## Proteins in mucus from the pig cecum (1 to 442 of 3542)

After slaughter, the cecum of a fasted Landrace pig was rinsed in ice-cold isotonic buffer to remove digesta. Mucus was then scraped from its surface with a spatula, taking care to avoid the epithelium. Proteins were deglycosylated with PNGase, digested and measured by label-free mass spectrometry.

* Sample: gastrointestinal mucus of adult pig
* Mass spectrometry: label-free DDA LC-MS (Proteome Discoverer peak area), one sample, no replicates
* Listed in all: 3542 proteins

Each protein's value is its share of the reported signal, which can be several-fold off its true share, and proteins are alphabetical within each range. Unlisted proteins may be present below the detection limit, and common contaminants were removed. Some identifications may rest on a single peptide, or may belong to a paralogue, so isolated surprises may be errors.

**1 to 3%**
id	accession	description
A0A286ZRB3	A0A286ZRB3	Histone domain-containing protein
A0A286ZTM7	A0A286ZTM7	Uncharacterized protein
A0A287A7G8	A0A287A7G8	Histone H2B
ACTG1	I3LVD5	Actin gamma 1
CLCA1	A0A287A0E9	Calcium-activated chloride channel regulator 1
EEF1A1	A0A288CG57	Elongation factor 1-alpha
FCGBP	A0A287BCE6	Uncharacterized protein
HBA	P01965	Hemoglobin subunit alpha
HBB	P02067	Hemoglobin subunit beta
HIST1H1D	A0A5G2QML3	Histone cluster 1 H1 family member d
HIST1H2AC	A0A287B959	Histone H2A
KRT20	F1RXG4	Keratin, type I cytoskeletal 20
KRT8	A0A287A8E9	IF rod domain-containing protein
LOC102159655	F2Z5L2	Histone H2A
MUC2	A0A5G2QSD1	Uncharacterized protein

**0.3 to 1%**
gene or accession	protein id	protein name
A0A0A0MY58	A0A0A0MY58	Ig-like domain-containing protein
A0A287B5C1	A0A287B5C1	Uncharacterized protein
A0A287B626	A0A287B626	Ig-like domain-containing protein
AGR2	A0A287AM82	Anterior gradient 2, protein disulphide isomerase family member
ALB	A0A287AMK0	Serum albumin
ANXA2	K7GKR6	Annexin A2
ATP5F1A	F1RPS8	ATP synthase subunit alpha
ATP5F1B	F1SLA0	ATP synthase subunit beta
CA1	A0A287AI92	Carbonic anhydrase 1
ENO1	A0A480WPU1	Alpha-enolase isoform 1
F2Z5K9	F2Z5K9	Histone domain-containing protein
FABP1	P49924	Fatty acid-binding protein, liver
GAPDH	P00355	Glyceraldehyde-3-phosphate dehydrogenase
HIST2H2AB	F2Z5L6	Histone H2A
HSP90AA1	O02705	Heat shock protein HSP 90-alpha
HSP90AB1	F1RQU2	Heat shock protein 90 alpha family class B member 1
HSPA5	A0A287BIL8	Endoplasmic reticulum chaperone BiP
HSPA8	F1S9Q3	Uncharacterized protein
KRT18	A0A5G2RBD3	Keratin 18
LGALS4	Q29058	Galectin-4
LMNA	A0A287AE06	Lamin isoform A
LOC100737030	A0A287AHM5	IF rod domain-containing protein
MT-CO3	Q35916	Cytochrome c oxidase subunit 3
NPM1	A0A5G2QKS9	Nucleophosmin 1
P62802	P62802	Histone H4
PDIA3	F6QA08	Protein disulfide-isomerase
SLC25A6	A0A287AXS7	ADP/ATP translocase 3
TUBB	Q767L7	Tubulin beta chain
TUBB2B	A0A287B5H7	Tubulin beta-2A chain
TUBB4B	A0A5G2QGK1	Tubulin beta 4B class IVb
UBC	A0A2C9F3G2	Polyubiquitin-C
YWHAB	F1SDR7	Tyrosine 3-monooxygenase/tryptophan 5-monooxygenase activation protein beta
YWHAZ	A0A480PLY3	14-3-3 protein zeta/delta

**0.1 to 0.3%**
gene name	protein id	protein name
A0A5G2QXT5	A0A5G2QXT5	Ig-like domain-containing protein
ACTN1	A0A5G2R6T7	Uncharacterized protein
ACTN2	I3LCP0	Uncharacterized protein
ACTN4	F1RI39	Actinin alpha 4
ALDH9A1	Q29228	4-trimethylaminobutyraldehyde dehydrogenase
ALDOA	A0A286ZYX8	Fructose-bisphosphate aldolase
ALDOB	A0A286ZZC9	Fructose-bisphosphate aldolase
ANXA6	F1S0V3	Annexin
ARF4	A0A5G2R3T3	ADP ribosylation factor 4
ATP1A1	A0A5G2QZU7	Sodium/potassium-transporting ATPase subunit alpha-1
ATP5F1C	A0A287A9I8	ATP synthase subunit gamma
ATP5MF	A0A5G2R0H7	ATP synthase subunit f, mitochondrial
ATP5MG	A0A287A725	ATP synthase subunit
ATP5PB	A0A5G2RAC9	ATP synthase peripheral stalk-membrane subunit b
ATP5PO	A0A2C9F3A3	ATP synthase subunit O, mitochondrial
BPI	A0A287BLV6	Bactericidal permeability increasing protein
CANX	F1S441	Calnexin
CCT8	I3LCA2	Chaperonin containing TCP1 subunit 8
CDH17	F1RY44	Cadherin 17
CFL1	P10668	Cofilin-1
CKMT1A	F1SI77	Creatine kinase U-type, mitochondrial isoform 1
CLTC	I3LGD4	Clathrin heavy chain
COX4I1	I3LER5	Cytochrome c oxidase subunit 4 isoform 1, mitochondrial
COX6C	A1XQT2	Cytochrome c oxidase subunit 6C
CRK	A0A287A2R9	CRK proto-oncogene, adaptor protein
DES	A0A287BSR0	Desmin
DMBT1	Q4A3R3	Scavenger receptor cysteine-rich domain-containing protein DMBT1
DYNLL2	F2Z536	Dynein light chain
EEF2	I3LII3	Eukaryotic translation elongation factor 2
EZR	F1SB42	Ezrin
FAM227B	I3LKL8	Family with sequence similarity 227 member B
GDI1	I3L893	Rab GDP dissociation inhibitor
GDI2	A0A5G2QSK4	Rab GDP dissociation inhibitor beta
GFPT1	F1SPM6	Glutamine--fructose-6-phosphate transaminase 1
GPI	P08059	Glucose-6-phosphate isomerase
GSN	P20305	Gelsolin
GSTP1	P80031	Glutathione S-transferase P
H2AFV	A0A5G2RBH4	H2A histone family member V
HIST1H1E	A0A286ZZB7	Histone cluster 1 H1 family member e
HNRNPA1	A0A286ZPE3	Heterogeneous nuclear ribonucleoprotein A1
HNRNPA2B1	A0A481CJY0	Heterogeneous nuclear ribonucleoprotein A2/B1
HNRNPA3	F2Z5B4	Heterogeneous nuclear ribonucleoprotein A3
HNRNPF	F1RG16	Heterogeneous nuclear ribonucleoprotein F
HNRNPH1	A0A287BCL0	Heterogeneous nuclear ribonucleoprotein H1
HNRNPU	A0A286ZVL0	Heterogeneous nuclear ribonucleoprotein U
HSP90B1	Q29092	Endoplasmin
HSPA1L	A5A8V7	Heat shock 70 kDa protein 1-like
HSPA9	F1RGJ3	Heat shock protein family A (Hsp70) member 9
HSPB1	Q5S1U1	Heat shock protein beta-1
HSPD1	A0A287ATN8	Uncharacterized protein
IDH1	A0A287A8M1	Isocitrate dehydrogenase
ITLN2	A0A287AW99	Intelectin 2
JCHAIN	A0A5G2QR26	Joining chain of multimeric IgA and IgM
KRT7	A0A287AG48	Keratin 7
LC8	D9U8D1	Dynein light chain
LCP1	A0A286ZYQ4	Lymphocyte cytosolic protein 1
LGALS3	A0A5G2R7M4	Galectin 3
LMNB1	F1RKM0	Lamin B1
LOC100152135	F1RTQ6	Histone H2B
LOC100153139	A0A287ARX3	HLA class II histocompatibility antigen, DRB1-4 beta chain isoform X2
LOC100155249	A0A287BQI8	IF rod domain-containing protein
LOC100621820	I3LHI7	Peptidase S1 domain-containing protein
LOC106504545	F1SCC9	SERPIN domain-containing protein
MSN	A0A287BED9	Moesin
MT-CO2	P50667	Cytochrome c oxidase subunit 2
MYH14	I3LIE3	Myosin heavy chain 14
MYH9	A0A5G2R8R0	Myosin heavy chain 9
MYL12A	A0A480VPY4	Myosin light chain 12A
MYL9	P29269	Myosin regulatory light polypeptide 9
NCL	A0A5G2QXD8	Nucleolin
OLFM4	F1RJ68	Olfactomedin 4
P4HB	G9F6X8	Protein disulfide-isomerase
PDIA4	F1SAD9	Protein disulfide-isomerase
PFN1	A0A5G2R9A9	Uncharacterized protein
PGAM1	A0A287AJQ2	Phosphoglycerate mutase
PHB2	A0A287B037	Uncharacterized protein
PIGR	F1SEY8	Polymeric immunoglobulin receptor
PKM	A0A287B7L9	Uncharacterized protein
PLEC	A0A287B0Y8	Plectin
PRDX1	F1S3U9	Peroxiredoxin 1
RAB11B	F2Z5J9	Uncharacterized protein
RAB1A	I3L6D2	Ras-related protein Rab-1A
RAB1B	Q06AU7	Ras-related protein Rab-1B
RDX	A0A287AQS9	Radixin
RPL11	Q29205	Large ribosomal subunit protein uL5
RPL18	Q95342	Large ribosomal subunit protein eL18
RPL18A	A0A287APR1	60S ribosomal protein L18a
RPL23A	A0A286ZL51	Ribosomal protein L23a
RPL3	A0A5G2Q8T9	60S ribosomal protein L3
RPL4	A0A5G2R2A7	60S ribosomal protein L4
RPL5	F1S530	60S ribosomal protein L5
RPL6	Q2YGT9	Large ribosomal subunit protein eL6
RPL7	A0A287A8T0	Uncharacterized protein
RPL7A	A0A287BM53	60S ribosomal protein L7a
RPL8	A0A5K1VDT5	Uncharacterized protein
RPLP0	Q29214	Large ribosomal subunit protein uL10
RPN2	I3LLF2	Dolichyl-diphosphooligosaccharide--protein glycosyltransferase subunit 2
RPS18	P62272	Small ribosomal subunit protein uS13
RPS20	A0A287BQP4	40S ribosomal protein S20
RPS23	F2Z512	40S ribosomal protein S23
RPS27	A0A287BF06	40S ribosomal protein S27
RPS28	Q6QAT1	Small ribosomal subunit protein eS28
RPS3	Q0Z8U2	Small ribosomal subunit protein uS3
RPS3A	F2Z5C7	40S ribosomal protein S3a
RPS4X	A0A287B771	40S ribosomal protein S4
RPS8	F2Z5F5	40S ribosomal protein S8
RPS9	I3LEX0	40S ribosomal protein S9
RPSA	A0A287B2M3	40S ribosomal protein SA
SELENBP1	A0A5G2R8J3	Selenium binding protein 1
SERPINA3-2	A0A287AT48	SERPIN domain-containing protein
SERPINB1	F2Z5B1	Leukocyte elastase inhibitor
SFPQ	A0A287A4F2	Splicing factor proline and glutamine rich
SLA-7	A0A287BKQ8	Ig-like domain-containing protein
SLC25A3	F1SQT3	Uncharacterized protein
SLC25A4	A0A286ZIE8	Solute carrier family 25 member 4
SLC25A5	F2Z565	ADP/ATP translocase 2
SOD1	P04178	Superoxide dismutase [Cu-Zn]
SPTAN1	F1RR78	Spectrin alpha, non-erythrocytic 1
SQOR	A0A286ZL94	Uncharacterized protein
TF	P09571	Serotransferrin
TPI1	D0G7F6	Triosephosphate isomerase
TRAP1	A0A5G2QSC2	Uncharacterized protein
TSPAN1	F1S3V5	Tetraspanin
TUBA1A	P02550	Tubulin alpha-1A chain
TUBA4A	F2Z5S8	Tubulin alpha chain
TUBB3	A0A5G2R693	Tubulin beta chain
TUBB6	A0A287B749	Tubulin beta chain
TUFM	F1RFI1	Elongation factor Tu
UGDH	I3LIM2	UDP-glucose 6-dehydrogenase
UQCRC2	A0A5G2REY8	Ubiquinol-cytochrome c reductase core protein 2
VIL1	F1SRY3	Villin-1
VIM	P02543	Vimentin
YWHAG	F2Z4Z1	Tyrosine 3-monooxygenase/tryptophan 5-monooxygenase activation protein gamma
YWHAH	F2Z4Y1	Tyrosine 3-monooxygenase/tryptophan 5-monooxygenase activation protein eta
YWHAQ	A0A5G2QZA1	Tyrosine 3-monooxygenase/tryptophan 5-monooxygenase activation protein theta

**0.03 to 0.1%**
gene name	accession	name
A0A075B7H9	A0A075B7H9	Ig-like domain-containing protein
A0A075B7I6	A0A075B7I6	Ig-like domain-containing protein
A0A286ZRV9	A0A286ZRV9	Ig-like domain-containing protein
A0A286ZYQ7	A0A286ZYQ7	Ig-like domain-containing protein
A0A287A4Y3	A0A287A4Y3	Ig-like domain-containing protein
A0A287BAB3	A0A287BAB3	Ig-like domain-containing protein
A0A5G2RE84	A0A5G2RE84	Uncharacterized protein
A0A5G2REG7	A0A5G2REG7	Protein S100
A2M	A0A5G2Q8I9	Alpha-2-macroglobulin
ACO2	F1SRC5	Aconitate hydratase, mitochondrial
ACTR3	A0A286ZIH7	Actin related protein 3
ADH5	A0A5G2QES7	Uncharacterized protein
AHSG	F1SFI7	Alpha-2-HS-glycoprotein
AKR1A1	P50578	Aldo-keto reductase family 1 member A1
ALDH1A1	I3LRS5	Aldehyde dehydrogenase 1 family member A1
ALDH3A2	F1SDC7	Aldehyde dehydrogenase
ALDOC	A0A286ZWI1	Aldolase, fructose-bisphosphate C
ANXA11	F1S2E2	Annexin
ANXA4	P08132	Annexin A4
ANXA5	F2Z5C1	Annexin
APOA1	K7GM40	Apolipoprotein A-I
ARF3	A0A287B5T6	Uncharacterized protein
ARF5	B9V4F0	ADP-ribosylation factor 5
ARF6	A0A2C9F363	ADP-ribosylation factor 6
ARHGDIA	E7EI20	Rho GDP dissociation inhibitor alpha
ARHGDIB	A0A287B0I3	Uncharacterized protein
ARL8B	A0A287B0I4	ADP ribosylation factor like GTPase 8B
ARPC1B	B5APU6	Actin-related protein 2/3 complex subunit
ARPC2	F1SS01	Arp2/3 complex 34 kDa subunit
ATP1A3	A0A5G2R034	Uncharacterized protein
ATP1B1	P05027	Sodium/potassium-transporting ATPase subunit beta-1
ATP2A2	P11607	Sarcoplasmic/endoplasmic reticulum calcium ATPase 2
ATP4A	P19156	Potassium-transporting ATPase alpha chain 1
ATP5F1D	A0A286ZYL7	ATP synthase subunit delta, mitochondrial
ATP5IF1	Q29307	ATPase inhibitor, mitochondrial
ATP5PD	A0A287A2Y4	Uncharacterized protein
ATP6V0C	A0A5G2QWF0	Uncharacterized protein
ATP6V1A	A0A287B673	V-type proton ATPase catalytic subunit A
B2M	A0A5G2QVI0	Beta-2-microglobulin
BCAP31	F1S2A8	B cell receptor associated protein 31
BLVRB	I3LQH7	Biliverdin reductase B
BSG	A0A5G2QW86	Uncharacterized protein
C3	I3LTB8	Complement C3
CA2	F1RXC2	Carbonic anhydrase 2
CALR	P28491	Calreticulin
CDC42	Q007T2	Cell division control protein 42 homolog
CEACAM21	M3TYM6	Carcinoembryonic antigen-related cell adhesion molecule 21
CHMP4B	F1S4Z2	Charged multivesicular body protein 4B
CKAP4	F1SPP8	Uncharacterized protein
CLIC1	A0A287B2P1	Chloride intracellular channel protein
CMSS1	A0A5G2R5Z7	Cms1 ribosomal small subunit homolog
COPA	F1RJX8	Coatomer subunit alpha
CORO1A	A0A480QHS7	Coronin-1A
COX5B	Q5S3G4	Cytochrome c oxidase subunit 5B, mitochondrial
CS	P00889	Citrate synthase, mitochondrial
CTNNA1	A0A5G2R7Z4	Catenin alpha 1
CTSD	A0A286ZX26	Cathepsin D
CYC1	A0A287AZF9	Cytochrome c1
CYCS	P62895	Cytochrome c
DDOST	A0A287AGM8	Dolichyl-diphosphooligosaccharide--protein glycosyltransferase 48 kDa subunit
DHX9	K7GND3	ATP-dependent RNA helicase A
DSG2	A0A287ATF2	Desmoglein 2
DSP	F1RW75	Desmoplakin
DYNC1H1	A0A287B9W3	Dynein cytoplasmic 1 heavy chain 1
EEF1G	Q29387	Elongation factor 1-gamma
EFTUD2	A0A287A5P3	Elongation factor Tu GTP binding domain containing 2
EIF4A1	A0A287A8V1	Eukaryotic translation initiation factor 4A1
EPCAM	A0A5G2R0E2	Uncharacterized protein
EPHX1	A0A2C9F385	Epoxide hydrolase
ERLIN2	A0A287BPU3	ER lipid raft associated 2
ETFA	A0A5G2QUW1	Electron transfer flavoprotein subunit alpha
FASN	I3LC73	Carrier domain-containing protein
FCN2	I3LGI8	Ficolin-2
FGA	F1RX36	Fibrinogen alpha chain
FKBP1A	A0A5G2QMX4	Uncharacterized protein
FLNA	A0A286ZXU2	Filamin A
FLNB	F1SGJ3	Filamin B
FTH1	A0A287AL10	Ferritin
GBP1	A0A287BSF6	GB1/RHD3-type G domain-containing protein
GOLM1	F1S4I1	Golgi membrane protein 1
GPX2	F1SA58	Glutathione peroxidase
GSR	A0A5G2QCU6	Glutathione-disulfide reductase
HADH	P00348	Hydroxyacyl-coenzyme A dehydrogenase, mitochondrial
HADHA	Q29554	Trifunctional enzyme subunit alpha, mitochondrial
HDGFL2	F1S7K5	HDGF like 2
HINT1	F1RKI3	Histidine triad nucleotide binding protein 1
HK1	A0A287A1G6	Uncharacterized protein
HMGB2	F1RJ01	High mobility group protein B2
HNRNPA0	A0A5G2QSH2	Heterogeneous nuclear ribonucleoprotein A0
HNRNPAB	F1S420	Heterogeneous nuclear ribonucleoprotein A/B isoform b
HNRNPH2	A0A286ZWW2	Heterogeneous nuclear ribonucleoprotein H2
HNRNPK	A0A287B646	Heterogeneous nuclear ribonucleoprotein K isoform c
HNRNPL	I3LPU8	Heterogeneous nuclear ribonucleoprotein L
HNRNPM	A0A287BL93	Heterogeneous nuclear ribonucleoprotein M
HPX	A0A5G2QGR8	Hemopexin
HSD11B2	Q8MKG1	Hydroxysteroid 11-beta dehydrogenase 2
HSD17B12	I3LE12	Hydroxysteroid 17-beta dehydrogenase 12
HSPA1B	Q6S4N2	Heat shock 70 kDa protein 1B
HSPE1	A0A287A1U5	Uncharacterized protein
IDH2	P33198	Isocitrate dehydrogenase [NADP], mitochondrial
ILF3	K7GL83	Interleukin enhancer binding factor 3
IMMT	A0A5G2QM23	Inner membrane mitochondrial protein
IQGAP1	F1RMJ4	IQ motif containing GTPase activating protein 1
ITGB1	Q9GLP0	Integrin beta-1
Jup	Q8WNW3	Junction plakoglobin
KPNB1	F1RWJ5	Importin subunit beta-1
LAP3	P28839	Cytosol aminopeptidase
LDHA	P00339	L-lactate dehydrogenase A chain
LDHB	P00336	L-lactate dehydrogenase B chain
LETM1	K7GSE0	Leucine zipper and EF-hand containing transmembrane protein 1
LMNB2	A0A287ADV8	Lamin B2
LOC100625180	I3LEF9	C-type lectin domain-containing protein
LOC100739163	A0A287AZ91	Uncharacterized protein
LOC106504547	A0A287AGW0	SERPIN domain-containing protein
LOC110259263	A0A287AEW5	C-type lectin domain-containing protein
LOC396684	A0A5G2QRD3	Alpha-1-antichymotrypsin 2
LTA4H	F1SQR8	Leukotriene A(4) hydrolase
MAOA	A0A5G2QTH6	Amine oxidase [flavin-containing] A
MARCKS	A0A287BRL8	Myristoylated alanine rich protein kinase C substrate
MATR3	A0A286ZY21	Uncharacterized protein
MDH1	P11708	Malate dehydrogenase, cytoplasmic
MDH2	P00346	Malate dehydrogenase, mitochondrial
MVP	I3LQ79	Major vault protein
MYH10	F1SSA6	Myosin motor domain-containing protein
MYH11	A0A287BB68	Myosin-11
MYL6	P60662	Myosin light polypeptide 6
MYO1D	A0A287ARN5	Myosin ID
ND1	A0A0U1RS44	NADH-ubiquinone oxidoreductase chain 1
NDUFA12	F1SQP4	NADH dehydrogenase [ubiquinone] 1 alpha subcomplex subunit 12
NDUFA8	F1SLR1	CHCH domain-containing protein
NDUFA9	A0A287AE88	NADH:ubiquinone oxidoreductase subunit A9
NDUFS1	F1SHD7	NADH:ubiquinone oxidoreductase core subunit S1
NDUFS3	A0A286ZNN4	NADH dehydrogenase ubiquinone iron-sulfur protein 3, mitochondrial
NME2	Q2EN76	Nucleoside diphosphate kinase B
NNT	F1SMG3	NAD(P) transhydrogenase, mitochondrial isoform X1
NONO	A0A287B3Y2	Non-POU domain containing octamer binding
NPG2	P32195	Protegrin-2
NT5E	K7GSR6	5'-nucleotidase ecto
OGDH	K9IVI1	2-oxoglutarate dehydrogenase, mitochondrial
P15982	P15982	SLA class II histocompatibility antigen, DQ haplotype C beta chain
P15983	P15983	SLA class II histocompatibility antigen, DQ haplotype D beta chain
PA2G4	A0A286ZYQ6	Proliferation-associated 2G4
PCBP1	I3LEC2	Poly(rC) binding protein 1
PCBP2	A0A5G2QVL8	Poly(rC) binding protein 2
PDCD6IP	A0A287A5B4	BRO1 domain-containing protein
PDIA6	A0A5G2RA90	Uncharacterized protein
PEBP1	F1RKG8	Uncharacterized protein
PFKP	F1RX49	6-phosphofructokinase
PGK1	F1RPH0	Phosphoglycerate kinase
PHB	F2Z543	Prohibitin
PLP2	F1RW43	MARVEL domain-containing protein
PLS1	A0A287BI79	Plastin 1
PLS3	K7GQS5	Plastin 3
PNLIP	A0A5G2RJR8	Pancreatic triacylglycerol lipase
PPIA	P62936	Peptidyl-prolyl cis-trans isomerase A
PPIB	A0A286ZKG9	Peptidyl-prolyl cis-trans isomerase
PRDX2	F1SDX9	Peroxiredoxin-2
PRDX6	Q9TSX9	Peroxiredoxin-6
PSIP1	A0A287BE52	PC4 and SFRS1 interacting protein 1
PSMB4	A0A287B088	Proteasome subunit beta
PSME1	A0A5G2QE76	Proteasome activator complex subunit 1
PSME2	Q863Z0	Proteasome activator complex subunit 2
PTBP1	A0A286ZKQ3	Polypyrimidine tract-binding protein 1
RAB10	F2Z5F2	Uncharacterized protein
RAB5C	A0A287BN36	Uncharacterized protein
RAC1	A0A287B4G4	Rac family small GTPase 1
RAC2	A0A5G2R6S0	Rac family small GTPase 2
RACK1	P63246	Small ribosomal subunit protein RACK1
RAN	F1RFQ7	GTP-binding nuclear protein Ran
RAP1A	F2Z5K3	RAP1A, member of RAS oncogene family
RAP1B	A0A287B931	RAP1B, member of RAS oncogene family
RBM47	A0A287AMM4	RNA binding motif protein 47
RCOR2	A0A5G2QQZ5	REST corepressor 2
REG4	A0A286ZXF6	Uncharacterized protein
RETSAT	F1SVB2	All-trans-retinol 13,14-reductase
RPA1	A0A5G2QHD4	Replication protein A1
RPL10	Q29195	Large ribosomal subunit protein uL16
RPL10A	A0A287BSA8	Ribosomal protein
RPL12	A0A5G2R7M9	Uncharacterized protein
RPL13	I3LSD3	60S ribosomal protein L13
RPL13A	A0A287B929	60S ribosomal protein L13a
RPL14	A1XQU3	Large ribosomal subunit protein eL14
RPL15	A0A286ZL65	Ribosomal protein L15
RPL17-C18orf32	I3LT81	RPL17-C18orf32 readthrough
RPL19	F2Z546	Ribosomal protein L19
RPL21	P49666	Large ribosomal subunit protein eL21
RPL22	A0A5G2QFP8	60S ribosomal protein L22
RPL23	P62831	Large ribosomal subunit protein uL14
RPL24	A0A5G2QF82	Ribosomal protein L24
RPL26	I3L7Y1	Ribosomal protein L26
RPL26L1	F2Z5N5	60S ribosomal protein L26-like 1 isoform X1
RPL27	A1XQU5	Large ribosomal subunit protein eL27
RPL27A	A0A287AWS4	60S ribosomal protein L27a
RPL28	A0A287AJT7	Ribosomal protein L28
RPL29	Q95281	Large ribosomal subunit protein eL29
RPL31	P62901	Large ribosomal subunit protein eL31
RPL32	Q6QAT0	Large ribosomal subunit protein eL32
RPL35	Q29361	Large ribosomal subunit protein uL29
RPL36A	P83884	Large ribosomal subunit protein eL42
RPLP2	A0A287B7U0	60S acidic ribosomal protein P2
RPN1	Q9GMB0	Dolichyl-diphosphooligosaccharide--protein glycosyltransferase subunit 1
RPS11	F2Z4Y8	Ribosomal protein S11
RPS12	P46405	Small ribosomal subunit protein eS12
RPS13	F6Q5P0	40S ribosomal protein S13
RPS15	A0A287AMU5	40S ribosomal protein S15
RPS16	Q29201	Small ribosomal subunit protein uS9
RPS17	Q6QAP7	Small ribosomal subunit protein eS17
RPS19	Q29308	Small ribosomal subunit protein eS19
RPS2	I3LJ87	Ribosomal protein S2
RPS25	F2Z5G8	40S ribosomal protein S25
RPS5	F2Z5E6	40S ribosomal protein S5
RPS6	F2Z5Q6	40S ribosomal protein S6
RPS7	I3L5B2	40S ribosomal protein S7
RRBP1	A0A5G2QT87	Ribosome binding protein 1
S100A6	I3L7Z6	Protein S100
SDHA	A0A5G2Q7D7	Succinate dehydrogenase [ubiquinone] flavoprotein subunit, mitochondrial
SEC13	A0A5G2QJI0	SEC13 homolog, nuclear pore and COPII coat complex component
SEC61A1	I3LD13	SEC61 translocon alpha 1 subunit
SET	A0A5G2QKJ5	Uncharacterized protein
SH3BGRL3	A0A5G2QTG5	SH3 domain binding glutamate rich protein like 3
SLA-2	A0A287AQG3	Ig-like domain-containing protein
SLA-DQB1	F6PX38	Uncharacterized protein
SLC16A1	M3UZ54	Monocarboxylate transporter 1
SLC25A24	F6Q4L6	Uncharacterized protein
SNRNP70	A0A287AJ85	Small nuclear ribonucleoprotein U1 subunit 70
SNRPD1	F2Z5G9	Small nuclear ribonucleoprotein Sm D1
SPTBN1	A0A286ZNC7	Spectrin beta chain
SRSF1	Q3YLA6	Serine/arginine-rich splicing factor 1
SRSF3	F1RY92	Serine and arginine rich splicing factor 3
SRSF4	A0A287BH67	Serine and arginine rich splicing factor 4
SRSF5	A0A286ZX74	Serine and arginine rich splicing factor 5
SRSF6	A0A5G2QSE6	Uncharacterized protein
SRSF7	A0A5G2RDD9	Serine and arginine rich splicing factor 7
SSB	F1S1V1	Lupus La protein
STAT1	Q764M5	Signal transducer and activator of transcription 1
STOML2	A0A5G2RMK5	Stomatin like 2
STRBP	A0A5G2Q842	Spermatid perinuclear RNA binding protein
STT3A	A0A287AFH3	STT3 oligosaccharyltransferase complex catalytic subunit A
SUB1	A0A287AUW4	PC4 domain-containing protein
SUCLG1	A0A287B574	Succinate--CoA ligase
TAGLN	A0A286ZT82	Transgelin
TAGLN2	A0A287AK21	Uncharacterized protein
TALDO1	Q29593	Transaldolase
TKT	A0A5G2RF77	Transketolase
TMED2	F2Z501	GOLD domain-containing protein
TPM3	A0A5G2RA93	Tropomyosin alpha-3 chain
TPM4	P67937	Tropomyosin alpha-4 chain
TST	F1SKL2	Sulfurtransferase
UBE2NL	A0A5G2RGI4	Ubiquitin conjugating enzyme E2 N like (gene/pseudogene)
UBXN6	F1S7L6	UBX domain protein 6
UGT1A6	F1SM28	UDP-glucuronosyltransferase
UQCRC1	F1SKM0	Ubiquinol-cytochrome c reductase core protein 1
VAPB	A0A287B186	Vesicle-associated membrane protein-associated protein B
VCL	P26234	Vinculin
VCP	A0A480IPJ6	Transitional endoplasmic reticulum ATPase
VDAC1	Q9MZ16	Non-selective voltage-gated ion channel VDAC1
VDAC2	Q9MZ15	Non-selective voltage-gated ion channel VDAC2
VDAC3	A0A5G2QH97	Voltage-dependent anion-selective channel protein 3
ZBTB22	A0A287A1Y1	Zinc finger and BTB domain containing 22

The mucin MUC2 and its companions FCGBP and CLCA1 rank near the top, as expected for large-intestinal mucus. Carbonic anhydrase 1, typical of colonocytes, is also present. Haemoglobin alpha and beta are prominent, so blood contributes noticeably to this sample.